Homo sapiens GMPR GMP reductase 1 [P36959] (entries 1 to 157 of 314)

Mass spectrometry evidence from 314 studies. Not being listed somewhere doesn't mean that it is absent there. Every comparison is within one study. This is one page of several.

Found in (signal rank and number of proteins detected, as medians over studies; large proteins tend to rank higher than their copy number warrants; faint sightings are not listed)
  MEG-01 cells — #490 of 7300 (2 studies, 280 to 700)
  thrombus — #240 of 1800 (2 studies, 150 to 330)
  K029A cells — #500 of 6600 (1 study)
  reticulocytes — #220 of 1200 (1 study)
  red blood cells — #170 of 520 (8 studies, middle half 140 to 210)
  skin-derived mast cells — #630 of 4100 (1 study)
  blood platelets — #510 of 2600 (4 studies, 450 to 1000)
  bone marrow reticulocytes — #420 of 1700 (1 study)
  intervertebral disc — #390 of 1400 (1 study)
  platelets — #590 of 3100 (7 studies, 250 to 940)
  UPMM3 cells — #630 of 3200 (1 study)
  brainstem — #780 of 4000 (1 study)
  SEM cells — #1200 of 8100 (1 study)
  skin mast cells — #730 of 2900 (1 study)
  hematopoietic stem cells — #820 of 3500 (1 study)
  adipose tissue mast cells — #760 of 3000 (1 study)
  meninges — #700 of 2400 (1 study)
  blood — #390 of 710 (3 studies, 360 to 440)
  UT-7 cells — #1200 of 5900 (1 study)
  seminal plasma — #490 of 780 (1 study)
  intervertebral disc (Homo sapiens with Mycobacterium tuberculosis) — #710 of 1400 (1 study)
  semen — #820 of 1800 (1 study)
  mural thrombus — #810 of 1700 (1 study)
  anterior lens capsule — #1500 of 5500 (1 study)
  ME-1 cells — #1600 of 5800 (1 study)
  UPMM2 cells — #1200 of 3000 (1 study)
  iris — #1100 of 2800 (1 study)
  medulla oblongata — #1200 of 2900 (1 study)
  blood serum — #800 of 1300 (1 study)
  TEX cells — #1800 of 6800 (1 study)
  renal proximal tubular epithelial cells — #1900 of 7500 (1 study)
  MOLM-13 cells — #1800 of 6600 (2 studies, 1800 to 1900)
  endometrium — #1400 of 4000 (1 study)
  sperm — #1500 of 4500 (6 studies, 1000 to 2300)
  451Lu cells — #1500 of 4000 (1 study)
  renal proximal tubular epithelial cells (Homo sapiens with BK polyomavirus) — #2000 of 7500 (1 study)
  HEL92.1.7 cells — #1800 of 5800 (1 study)
  infected red blood cells (Plasmodium falciparum with Homo sapiens) — #1000 of 1900 (1 study)
  intestinal epithelial cell monolayers — #1800 of 5500 (1 study)
  SH-SY5Y cells — #2300 of 8600 (4 studies, 2100 to 3000)
  olfactory bulb — #1400 of 3000 (2 studies, 1100 to 1600)
  skeletal muscle — #1300 of 2700 (9 studies, middle half 950 to 1500)
  HEL cells — #1900 of 5500 (1 study)
  melanoma — #2200 of 7300 (3 studies, 780 to 2300)
  visceral adipose tissue — #1000 of 1600 (1 study)
  type 2 skeletal muscle fibers — #1100 of 1900 (1 study)
  prostate cancer organoids — #2200 of 7100 (1 study)
  differentiated neurons — #1500 of 3200 (1 study)
  head and neck squamous cell carcinoma tumor — #2600 of 9200 (1 study)
  substantia nigra — #1900 of 4800 (3 studies, 980 to 2000)
  SK-MEL-28 cells — #2300 of 7000 (2 studies, 1700 to 2800)
  BE(2)-C cells — #2400 of 7400 (1 study)
  left atrium — #2000 of 5300 (1 study)
  cardiac endothelial cells — #2600 of 8400 (1 study)
  ovarian tumor — #2500 of 7300 (3 studies, 1800 to 3700)
  enteroids — #2300 of 6300 (1 study)
  skeletal muscle fibers — #1400 of 2200 (1 study)
  coronary artery smooth muscle cells — #1900 of 4000 (1 study)
  kidney endothelial cells — #2800 of 8500 (1 study)
  left ventricle — #2200 of 5000 (3 studies, 1800 to 2400)
  K562 cells — #2400 of 6100 (21 studies, middle half 1700 to 3300)
  pheochromocytoma cells — #1800 of 3600 (1 study)
  brain organoids (Homo sapiens with Oropouche virus) — #2200 of 5200 (1 study)
  aortic endothelial cells — #2900 of 8600 (1 study)
  myocardium — #1700 of 2800 (1 study)
  frontal cortex — #2300 of 5300 (2 studies, 2100 to 2500)
  lung endothelial cells — #2900 of 8500 (1 study)
  lung tumor — #2700 of 6800 (2 studies, 2500 to 2900)
  HMy2.C1R cells — #2800 of 7700 (1 study)
  soleus muscle — #2200 of 4700 (2 studies, 1500 to 2900)
  mammary epithelial and breast cancer cell lines — #2100 of 4300 (1 study)
  brain endothelial cells — #3000 of 8500 (1 study)
  olfactory mucosa — #1900 of 3300 (1 study)
  Ewing sarcoma cells — #2800 of 7300 (1 study)
  trophectoderm-like cells — #3100 of 8600 (1 study)
  testis — #2500 of 5700 (1 study)
  HepaRG cells — #1600 of 2400 (1 study)
  right ventricle myocardium — #1700 of 2600 (1 study)
  Mast97 cells — #3200 of 8700 (1 study)
  prostate tumor orthograft (Homo sapiens with Mus musculus) — #1900 of 3000 (1 study)
  SET-2 cells — #2600 of 5900 (1 study)
  skull bone marrow — #2300 of 4300 (1 study)
  prostate — #1700 of 2500 (3 studies, 1400 to 1900)
  bone marrow plasma cells — #2700 of 5900 (1 study)
  HUVEC — #3200 of 8500 (3 studies, 2600 to 4500)
  right atrium — #2500 of 5200 (2 studies, 2000 to 3000)
  mobilized peripheral blood CD34+ cells — #3200 of 8300 (1 study)
  carotid atherosclerotic plaque — #2300 of 4400 (1 study)
  parietal cortex — #2100 of 3700 (1 study)
  left ventricle myocardium — #1800 of 2700 (1 study)
  sonicate fluid — #1800 of 2700 (1 study)
  interventricular septum — #2600 of 5400 (1 study)
  kidney — #1900 of 2900 (1 study)
  imBMEP-A cells — #2100 of 3500 (1 study)
  liver endothelial cells — #3300 of 8400 (1 study)
  white matter — #2600 of 5200 (2 studies, 1300 to 3900)
  H460 cells — #2900 of 6500 (1 study)
  SK-MEL-239 cells — #2500 of 4700 (1 study)
  heart — #2400 of 4300 (2 studies, 2100 to 2700)
  SK-MEL-2 cells — #3000 of 6600 (1 study)
  skin tumor — #3000 of 6500 (1 study)
  brain — #2300 of 3800 (1 study)
  occipital cortex — #2300 of 3800 (1 study)
  HFFF-TERT fibroblasts (Homo sapiens with human cytomegalovirus) — #3200 of 7300 (1 study)
  coronary artery endothelial cells — #2400 of 3900 (2 studies, 1800 to 3000)
  colorectal tumor — #3400 of 8000 (2 studies, 2900 to 4000)
  temporal lobe — #2400 of 3800 (1 study)
  KG-1 cells — #3000 of 6000 (1 study)
  endothelial cells — #2600 of 4300 (1 study)
  CD34+ hematopoietic stem/progenitor cells — #3300 of 7000 (1 study)
  skull — #2500 of 4200 (2 studies, 2200 to 2800)
  lung — #3900 of 9800 (2 studies, 2300 to 5500)
  MAST109 cells — #3700 of 8700 (1 study)
  granulosa cells — #3100 of 5700 (1 study)
  endothelial colony forming cells — #3700 of 8300 (1 study)
  KCNR cells — #3800 of 8700 (1 study)
  pleura — #3000 of 5500 (1 study)
  RKO cells — #3100 of 5900 (3 studies, 2900 to 3200)
  blood outgrowth endothelial cells — #3700 of 8300 (1 study)
  occipital artery — #2600 of 4200 (1 study)
  microglia — #3500 of 7200 (1 study)
  pelvis — #3100 of 5400 (1 study)
  brain microvascular endothelial cells — #3400 of 6500 (2 studies, 2300 to 4400)
  HL-60 cells — #2600 of 3800 (1 study)
  WM239A cells — #3600 of 7200 (1 study)
  peripheral blood leukemia cells — #3200 of 5800 (1 study)
  hippocampus — #2700 of 4100 (2 studies, 2700 to 2800)
  cardiac organoids — #3500 of 6600 (1 study)
  gingival fibroblasts (Homo sapiens with Human alphaherpesvirus 1) — #3100 of 5200 (1 study)
  U937 cells — #2800 of 4400 (1 study)
  LM2 cells — #3700 of 7400 (1 study)
  MRC-5 cells — #3300 of 5900 (1 study)
  jejunal enteroids — #3500 of 6700 (1 study)
  glioma stem cells — #4000 of 8500 (2 studies, 3100 to 4800)
  adrenal gland — #3400 of 6300 (3 studies, 2000 to 3500)
  ovarian carcinoma — #2900 of 4400 (1 study)
  Jurkat cells — #4100 of 8800 (2 studies, 2700 to 5500)
  umbilical vein endothelial cells — #3400 of 5900 (2 studies, 3200 to 3500)
  iPSC-derived cardiomyocytes — #3600 of 6500 (1 study)
  kidney cortex — #3500 of 6200 (1 study)
  MDA-MB-231 cells — #3500 of 6200 (9 studies, middle half 2400 to 4100)
  MRC-5 cells (Homo sapiens with Simian adenovirus Y25 with Severe acute respiratory syndrome coronavirus 2) — #3400 of 5900 (1 study)
  hTERT RPE-1 cells — #4000 of 7800 (2 studies, 3000 to 5000)
  vertebra — #3400 of 5700 (1 study)
  pelvis bone marrow — #3400 of 5500 (1 study)
  KG-1a cells — #3600 of 6000 (1 study)
  skin — #3400 of 5200 (1 study)
  LX-2 cells — #4000 of 7300 (2 studies, 3800 to 4200)
  thoracic aorta — #3900 of 6800 (1 study)
  dermal microvascular endothelial cells — #3800 of 6500 (1 study)
  HFFF2 cells (Homo sapiens with Human betaherpesvirus 5) — #3900 of 6800 (1 study)
  retinal pigment epithelium — #4000 of 7100 (1 study)
  breast — #4100 of 7300 (1 study)
  liver — #3400 of 4900 (3 studies, 2100 to 4700)
  HCT116 cells — #4100 of 7100 (12 studies, middle half 3700 to 4700)
  cerebral cortex — #3800 of 6200 (2 studies, 3700 to 3900)
  mammary xenograft tumor (Homo sapiens with Mus musculus) — #4500 of 8300 (1 study)